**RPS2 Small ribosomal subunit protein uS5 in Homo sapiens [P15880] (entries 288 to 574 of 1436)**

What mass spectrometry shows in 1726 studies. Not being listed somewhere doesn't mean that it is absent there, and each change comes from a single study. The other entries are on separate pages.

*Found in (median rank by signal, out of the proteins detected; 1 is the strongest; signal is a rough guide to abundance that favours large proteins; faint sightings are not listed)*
- bladder cancer cell lines: no. 160 of 4900 (1 study)
- HUVEC-CS cells: no. 180 of 5900 (1 study)
- hTERT-BJ-5ta fibroblasts: no. 110 of 2300 (1 study)
- iPSC-derived neurons: no. 190 of 6800 (6 studies, 20 to 300)
- Expi293F cells: no. 140 of 3400 (1 study)
- U2OS cells: no. 160 of 4800 (20 studies, middle half 120 to 240)
- microglia: no. 200 of 7200 (1 study)
- Huh7 cells: no. 190 of 6500 (14 studies, middle half 110 to 210)
- WI-38 cells: no. 120 of 2500 (1 study)
- EA.hy926 cells: no. 210 of 7900 (2 studies, 190 to 230)
- H4 cells: no. 170 of 5100 (1 study)
- JHOC-5 cells: no. 200 of 6900 (2 studies, 140 to 260)
- colon cancer cells: no. 190 of 6100 (1 study)
- HBEC3-KT cells: no. 160 of 4600 (1 study)
- oral squamous cell carcinoma: no. 160 of 4600 (1 study)
- Kasumi-1 cells: no. 160 of 4500 (3 studies, 110 to 450)
- mesenchymal stem cells: no. 170 of 4800 (4 studies, 110 to 260)
- SCC13 cells: no. 160 of 4400 (1 study)
- HFF-1 cells: no. 160 of 4700 (4 studies, 110 to 220)
- HLE-B3 cells: no. 160 of 4600 (1 study)
- distal colon: no. 95 of 1600 (1 study)
- cortical plate: no. 120 of 2600 (1 study)
- NB4 cells: no. 170 of 4900 (2 studies, 130 to 210)
- THP-1 cells: no. 160 of 4400 (20 studies, middle half 120 to 240)
- UM-UC-3 cells: no. 160 of 4100 (2 studies, 95 to 220)
- proximal colon: no. 96 of 1600 (1 study)
- KGN cells: no. 160 of 4100 (3 studies, 140 to 160)
- WM-266-4 cells: no. 120 of 2500 (1 study)
- KM12 cells: no. 180 of 5500 (2 studies, 99 to 260)
- THP-1 cells (Homo sapiens with Mycobacterium marinum): no. 140 of 3100 (1 study)
- H441 cells: no. 210 of 7600 (3 studies, 200 to 320)
- C1R cells: no. 120 of 2200 (1 study)
- A549 cells (Homo sapiens with Influenza B virus): no. 180 of 5300 (1 study)
- SK-N-SH cells (Homo sapiens with Severe acute respiratory syndrome coronavirus 2): no. 170 of 4600 (1 study)
- pancreatic neuroendocrine neoplasm: no. 200 of 7000 (1 study)
- AML cells: no. 190 of 5800 (4 studies, 99 to 570)
- CCRF-CEM cells: no. 150 of 3600 (1 study)
- pancreatic islets: no. 170 of 4700 (3 studies, 95 to 200)
- astrocytes (Homo sapiens with Human immunodeficiency virus 1 with Severe acute respiratory syndrome coronavirus 2): no. 180 of 5600 (1 study)
- cerebral organoids: no. 180 of 5400 (9 studies, middle half 130 to 410)
- THP-1 macrophages: no. 160 of 4000 (10 studies, middle half 120 to 190)
- HFF-1 cells (Homo sapiens with Human betaherpesvirus 5): no. 180 of 5100 (1 study)
- BxPC-3 cells: no. 130 of 2800 (4 studies, 100 to 230)
- 2102Ep cells: no. 140 of 3200 (1 study)
- induced neurons: no. 190 of 5900 (5 studies, 29 to 250)
- maternal-fetal contact region: no. 87 of 1200 (1 study)
- ECRF24 cells: no. 140 of 3300 (1 study)
- SW1990 cells: no. 210 of 7000 (1 study)
- GSC456 glioblastoma stem cells: no. 210 of 7000 (1 study)
- SK-N-SH cells (Homo sapiens with West Nile virus): no. 140 of 3200 (1 study)
- PNT1A cells: no. 180 of 5300 (1 study)
- Ishikawa cells: no. 190 of 5400 (2 studies, 110 to 260)
- T47D cells: no. 170 of 4300 (8 studies, middle half 120 to 270)
- SU.86.86 cells: no. 230 of 7900 (1 study)
- PANC-1 cells: no. 160 of 3800 (10 studies, middle half 110 to 190)
- MDA-MB-231 cells: no. 160 of 4100 (40 studies, middle half 120 to 250)
- HGEK-16 gingival keratinocytes (Homo sapiens with Aggregatibacter aphrophilus with Aggregatibacter actinomycetemcomitans): no. 150 of 3300 (1 study)
- astrocytes: no. 160 of 4000 (3 studies, 100 to 260)
- DU145 cells: no. 200 of 6200 (2 studies, 150 to 260)
- skin fibroblasts: no. 170 of 4100 (9 studies, middle half 98 to 200)
- RPMI-8226 cells: no. 180 of 4900 (3 studies, 150 to 260)
- bone marrow mesenchymal progenitor cells: no. 150 of 3500 (1 study)
- iPSC-derived midbrain dopaminergic neurons: no. 220 of 6800 (2 studies, 200 to 240)
- HK-2 cells (Homo sapiens with Severe acute respiratory syndrome coronavirus 2): no. 170 of 4300 (1 study)
- T cells: no. 160 of 3700 (7 studies, 67 to 270)
- MRC-5 cells: no. 160 of 3500 (3 studies, 150 to 260)
- MM.1S cells: no. 200 of 5600 (8 studies, middle half 160 to 280)
- Burkitt lymphoma tumor: no. 180 of 4900 (1 study)
- vertebra: no. 200 of 5700 (1 study)
- SEM cells: no. 240 of 8100 (1 study)
- dermal lymphatic endothelial cells: no. 180 of 4600 (1 study)
- MCF7 and T47D cells: no. 230 of 7400 (1 study)
- H292 cells: no. 110 of 1700 (1 study)
- Purkinje cells: no. 160 of 3400 (1 study)
- naive T cells: no. 200 of 5400 (1 study)
- U-87 MG cells: no. 200 of 5200 (4 studies, 160 to 290)
- LNCaP cells: no. 190 of 5000 (8 studies, middle half 160 to 210)
- iPSC-derived neural stem cells: no. 110 of 1500 (1 study)
- iPSC-derived neural cells: no. 250 of 8300 (1 study)
- prostate cancer cells: no. 180 of 4500 (4 studies, 120 to 390)
- VCaP cells: no. 220 of 6300 (2 studies, 200 to 240)
- SW48 cells: no. 160 of 3400 (1 study)
- P12-ICHIKAWA cells: no. 160 of 3300 (1 study)
- A-498 cells: no. 200 of 5300 (2 studies, 160 to 250)
- MEL202 R625G-DEG cells: no. 250 of 7900 (1 study)
- NALM-6 cells: no. 250 of 8100 (1 study)
- dental pulp stem cells: no. 180 of 4400 (1 study)
- HGEK-16 gingival keratinocytes: no. 160 of 3100 (1 study)
- umbilical vein endothelial cells: no. 180 of 4100 (6 studies, 62 to 270)
- endothelial colony forming cells: no. 260 of 8300 (1 study)
- telencephalic organoids: no. 220 of 5900 (1 study)
- epithelial cells: no. 150 of 2900 (1 study)
- OVCAR-3 cells: no. 240 of 7300 (3 studies, 190 to 340)
- BT-474 cells: no. 220 of 5800 (4 studies, 150 to 600)
- NCI-H660 cells: no. 270 of 9500 (1 study)
- placenta barrier model: no. 240 of 7000 (1 study)
- KURAMOCHI cells: no. 200 of 5100 (1 study)
- RERF-LC-KJ cells: no. 160 of 3300 (1 study)
- esophageal epithelium: no. 140 of 2500 (1 study)
- SCC-25 cells: no. 160 of 3300 (1 study)
- RMG-1 cells: no. 140 of 2500 (1 study)
- SK-N-SH cells: no. 160 of 3300 (1 study)
- liver microtissues: no. 100 of 1300 (1 study)
- MEG-01 cells: no. 250 of 7300 (2 studies, 240 to 260)
- SU-DIPGXIII cells: no. 150 of 2600 (1 study)
- cartilage chondrocytes: no. 160 of 3100 (1 study)
- LP-1 cells: no. 260 of 8100 (1 study)
- SK-N-SH cells (Homo sapiens with Japanese encephalitis virus): no. 160 of 3200 (1 study)
- pluripotent stem cells: no. 220 of 5600 (1 study)
- SUP-T1 cells: no. 150 of 2700 (2 studies, 130 to 170)
- low-grade serous ovarian cancer cells: no. 170 of 3400 (1 study)
- LGG275 astrocytoma cells: no. 210 of 5300 (1 study)
- KM12L4a cells: no. 220 of 5600 (1 study)
- head and neck squamous cell carcinoma tumor: no. 280 of 9200 (1 study)
- HGEK-16 gingival keratinocytes (Homo sapiens with Aggregatibacter actinomycetemcomitans): no. 170 of 3300 (1 study)
- HaCaT cells: no. 140 of 2300 (10 studies, middle half 130 to 190)
- Hs 578T cells: no. 220 of 5600 (2 studies, 210 to 230)
- Caki-1 cells: no. 140 of 2200 (3 studies, 120 to 220)
- NT2 cells: no. 230 of 6100 (2 studies, 120 to 340)
- KYSE-270 cells: no. 270 of 8300 (1 study)
- H4 neuroglioma cells: no. 170 of 3500 (1 study)
- oral squamous cell carcinoma tissue: no. 120 of 1700 (1 study)
- stratum corneum: no. 180 of 3500 (1 study)
- OPM-2 cells: no. 270 of 8100 (1 study)
- Ewing sarcoma cells: no. 250 of 7300 (1 study)
- RH36 cells: no. 190 of 4300 (1 study)
- H460 cells: no. 210 of 4800 (2 studies, 180 to 230)
- bronchial epithelial cells: no. 180 of 3700 (3 studies, 93 to 330)
- colon organoids: no. 170 of 3300 (3 studies, 110 to 310)
- Caki-2 cells: no. 140 of 2100 (2 studies, 110 to 160)
- BT-549 cells: no. 230 of 5900 (4 studies, 120 to 340)
- A549 cells (Homo sapiens with Human adenovirus C serotype 5): no. 230 of 5600 (1 study)
- MNT-1 cells: no. 230 of 5800 (2 studies, 130 to 330)
- gingival epithelial cells: no. 100 of 1100 (1 study)
- ABC-1 cells: no. 180 of 3300 (1 study)
- podocytes: no. 160 of 2700 (2 studies, 150 to 170)
- HFF-1 cells (Homo sapiens with Monkeypox virus): no. 170 of 3000 (1 study)
- HGEK-16 gingival keratinocytes (Homo sapiens with Aggregatibacter aphrophilus): no. 180 of 3300 (1 study)
- C-28/I2 cells: no. 190 of 3800 (1 study)
- epidermis of skin equivalent: no. 190 of 3700 (1 study)
- Huh1 cells: no. 240 of 5900 (2 studies, 180 to 300)
- LM3 cells: no. 220 of 5300 (1 study)
- fibroblasts (Homo sapiens with Murine respirovirus): no. 260 of 7300 (1 study)
- NCI-H1568 cells: no. 260 of 7200 (1 study)
- SK-N-BE(2)-C cells: no. 220 of 4700 (1 study)
- ARPE-19 cells: no. 250 of 6600 (2 studies, 150 to 360)
- intervertebral disc (Homo sapiens with Mycobacterium tuberculosis): no. 120 of 1400 (1 study)
- iPSC-derived astrocytes: no. 260 of 6800 (4 studies, 180 to 440)
- bone marrow reticulocytes: no. 130 of 1700 (1 study)
- MKN cells: no. 150 of 2200 (1 study)
- brain microvascular endothelial cells: no. 220 of 4900 (5 studies, 150 to 260)
- cardiac organoids: no. 230 of 5200 (2 studies, 180 to 280)
- SK-MEL-239 cells: no. 220 of 4700 (1 study)
- CD34+ bone marrow cells: no. 200 of 4100 (1 study)
- monocytes (Homo sapiens with Zika virus): no. 170 of 2800 (1 study)
- coronary artery smooth muscle cells: no. 190 of 3600 (2 studies, 180 to 200)
- peripheral blood AML blasts: no. 240 of 5500 (1 study)
- ACH-3P cells: no. 160 of 2600 (1 study)
- NLF cells: no. 190 of 3600 (1 study)
- U251 cells: no. 240 of 5400 (3 studies, 220 to 540)
- activated CD4+ T cells: no. 190 of 3400 (1 study)
- AC16 cells (Homo sapiens with Severe acute respiratory syndrome coronavirus 2): no. 220 of 4400 (1 study)
- CaOV3 cells: no. 230 of 5000 (1 study)
- H226 cells: no. 180 of 3100 (1 study)
- dermal fibroblasts: no. 240 of 5300 (10 studies, middle half 210 to 300)
- HSMM-C3 cells: no. 210 of 4100 (1 study)
- HMEC-1 cells: no. 190 of 3300 (1 study)
- HFE145 cells: no. 160 of 2400 (1 study)
- C-33 A cells: no. 120 of 1400 (1 study)
- SUIT-2 cells: no. 160 of 2300 (2 studies, 130 to 180)
- ascending colon: no. 160 of 2300 (1 study)
- iPS cells: no. 190 of 3400 (5 studies, 120 to 220)
- NCI-H1650 cells: no. 190 of 3300 (1 study)
- NBL-S cells: no. 200 of 3900 (1 study)
- HSC-6 cells: no. 190 of 3200 (1 study)
- mesangial cells: no. 270 of 6800 (1 study)
- ERα-CALUX cells: no. 230 of 4700 (1 study)
- LX-2 cells: no. 280 of 7300 (2 studies, 140 to 430)
- iPSC-derived neural stem cells (Homo sapiens with Zika virus): no. 130 of 1500 (1 study)
- luminal progenitor cells: no. 260 of 5800 (1 study)
- HSB-2 cells: no. 190 of 3300 (1 study)
- KBM-7 cells: no. 290 of 7500 (1 study)
- liver metastasis: no. 280 of 7000 (1 study)
- exocrine pancreas parenchyma: no. 170 of 2500 (1 study)
- HPB-ALL cells: no. 200 of 3200 (1 study)
- PL45 cells: no. 170 of 2500 (1 study)
- neuroblastoma cells: no. 140 of 1600 (3 studies, 25 to 210)
- NCI-H838 cells: no. 190 of 3100 (1 study)
- lung microvascular endothelial cells: no. 230 of 4600 (1 study)
- HD-MB03 cells: no. 230 of 4300 (2 studies, 110 to 340)
- bone marrow mesenchymal stromal cells: no. 240 of 4800 (2 studies, 190 to 300)
- double-positive cells: no. 260 of 5800 (1 study)
- PEER cells: no. 200 of 3400 (1 study)
- MDA-MB-435 cells: no. 160 of 2000 (1 study)
- bone marrow leukemic blasts: no. 160 of 2200 (1 study)
- low-density neutrophils: no. 200 of 3200 (1 study)
- iPSC-derived skeletal muscle cells: no. 120 of 1200 (1 study)
- trophoblast stem cells: no. 260 of 5200 (2 studies, 64 to 450)
- iPSC-derived cardiomyocytes: no. 240 of 4600 (8 studies, middle half 210 to 290)
- pancreatic cancer cells: no. 280 of 6300 (3 studies, 170 to 330)
- conventional CD4+ T cells: no. 200 of 3000 (1 study)
- HPAC cells: no. 180 of 2400 (3 studies, 74 to 350)
- T-ALL cells: no. 250 of 4800 (2 studies, 95 to 400)
- craniopharyngioma: no. 220 of 3600 (1 study)
- OV231 cells: no. 300 of 7200 (1 study)
- intermediate monocytes: no. 230 of 4100 (1 study)
- regulatory T cells: no. 200 of 3100 (1 study)
- PC-3 and PC-3M cells: no. 190 of 2600 (1 study)
- endometrial organoids: no. 120 of 1100 (1 study)
- bone marrow plasma cells: no. 260 of 4900 (2 studies, 220 to 290)
- HPDE cells: no. 180 of 2500 (1 study)
- iPSC-derived neuronal cells: no. 320 of 7600 (1 study)
- liver spheroids: no. 220 of 3700 (2 studies, 220 to 230)
- terminal ileum: no. 140 of 1500 (1 study)
- bone marrow stromal cells: no. 200 of 2800 (2 studies, 110 to 280)
- prostate tumor xenograft: no. 140 of 1500 (1 study)
- trophectoderm stem cells: no. 200 of 3000 (1 study)
- iPSC-derived neural stem cells (Homo sapiens with Dengue virus): no. 140 of 1500 (1 study)
- A549 cells (Homo sapiens with Severe acute respiratory syndrome coronavirus 2): no. 240 of 4100 (4 studies, 170 to 330)
- neurons: no. 280 of 5800 (1 study)
- BEAS-2B cells: no. 190 of 2500 (3 studies, 150 to 470)
- DKFZ-BT66 cells: no. 280 of 5700 (1 study)
- Tig120 fibroblasts: no. 220 of 3500 (1 study)
- foreskin fibroblasts: no. 200 of 3000 (3 studies, 190 to 930)
- CD3+ T cells: no. 210 of 3100 (1 study)
- BT-20 cells: no. 290 of 6000 (2 studies, 220 to 360)
- myoblasts: no. 190 of 2700 (2 studies, 170 to 220)
- skin organoid epidermis: no. 320 of 7100 (1 study)
- jejunal mucosa: no. 300 of 6400 (1 study)
- HPAF-II cells: no. 230 of 3800 (2 studies, 140 to 320)
- neural progenitor cells: no. 240 of 4000 (6 studies, 140 to 490)
- Hs 766T cells: no. 190 of 2400 (2 studies, 140 to 230)
- epidermis: no. 160 of 1900 (5 studies, 120 to 1200)
- Capan-2 cells: no. 190 of 2400 (3 studies, 170 to 250)
- UMRC-2 cells: no. 190 of 2400 (1 study)
- MKL-1 cells (Homo sapiens with Merkel cell polyomavirus): no. 240 of 3900 (1 study)
- H1299 cells: no. 330 of 7300 (3 studies, 100 to 660)
- cervical squamous cell carcinoma cells: no. 310 of 6300 (1 study)
- BJ fibroblasts: no. 190 of 2500 (1 study)
- myoblasts (Homo sapiens with Zika virus): no. 220 of 3300 (1 study)
- AsPC-1 cells: no. 250 of 4000 (3 studies, 160 to 250)
- KMS-34 cells: no. 270 of 4700 (1 study)
- TT cells: no. 350 of 8100 (1 study)
- bone marrow: no. 240 of 3800 (2 studies, 200 to 290)
- lung tumor: no. 270 of 4700 (5 studies, 240 to 910)
- breast tumor: no. 220 of 3200 (9 studies, middle half 170 to 250)
- memory T cells: no. 290 of 5500 (1 study)
- keratinocytes: no. 250 of 4100 (6 studies, 100 to 600)
- A549-hACE2 cells (Homo sapiens with Severe acute respiratory syndrome coronavirus 2): no. 320 of 6700 (1 study)
- pluripotent stem cell-derived neurons: no. 260 of 4100 (1 study)
- A549-hACE2 cells: no. 330 of 6700 (1 study)
- cortical organoids: no. 280 of 4800 (5 studies, 120 to 930)
- pheochromocytoma cells: no. 240 of 3600 (1 study)
- induced regulatory T cells: no. 240 of 3500 (1 study)
- SK-OV-3 cells: no. 240 of 3400 (6 studies, 130 to 550)
- mature monocyte-derived dendritic cells (Homo sapiens with human herpesvirus 2): no. 250 of 3800 (1 study)
- IMR-32 cells: no. 230 of 3200 (1 study)
- placental villi (Homo sapiens with Zika virus): no. 230 of 3200 (1 study)
- HK-2 cells: no. 280 of 4600 (2 studies, 110 to 450)
- OE33 cells: no. 280 of 4600 (2 studies, 110 to 440)
- articular chondrocytes: no. 260 of 4000 (2 studies, 240 to 280)
- blastocyst: no. 310 of 5800 (1 study)
- T2 cells: no. 280 of 4700 (1 study)
- thyroid gland: no. 260 of 4000 (3 studies, 120 to 400)
- AML blasts: no. 310 of 5800 (2 studies, 190 to 430)
- iPSC-derived retinal pigment epithelium: no. 360 of 7600 (1 study)
- decidua: no. 180 of 1900 (1 study)
- monocyte-derived mature dendritic cells (Homo sapiens with Human alphaherpesvirus 2): no. 260 of 3900 (1 study)
- cardiac microtissue: no. 240 of 3300 (1 study)
- colorectal cancer organoids: no. 280 of 4600 (4 studies, 170 to 610)
- chorionic villi: no. 140 of 1100 (2 studies, 110 to 170)
- ALL-SIL cells: no. 240 of 3300 (1 study)
- ReN-derived astrocytes: no. 200 of 2300 (1 study)
- testicular peritubular cells: no. 210 of 2600 (2 studies, 210 to 220)
- H1975 cells: no. 230 of 3000 (1 study)
- OMM2.3 cells: no. 240 of 3300 (1 study)
- skin dermal-epidermal junction: no. 130 of 920 (1 study)
- colon: no. 220 of 2700 (11 studies, middle half 140 to 350)
- RT-112 cells: no. 210 of 2600 (2 studies, 66 to 360)
- kidney organoids: no. 260 of 3800 (2 studies, 240 to 280)
- cancer-associated fibroblasts: no. 350 of 6700 (2 studies, 200 to 500)
- MKN45 cells: no. 210 of 2400 (1 study)
- iPSC-derived macrophages: no. 290 of 4500 (4 studies, 240 to 870)
- teratoma: no. 250 of 3400 (1 study)
- H1944 cells: no. 220 of 2700 (1 study)
- stem cell-derived cardiomyocyte aggregates: no. 270 of 4000 (1 study)
- NB1 cells: no. 390 of 8300 (2 studies, 140 to 650)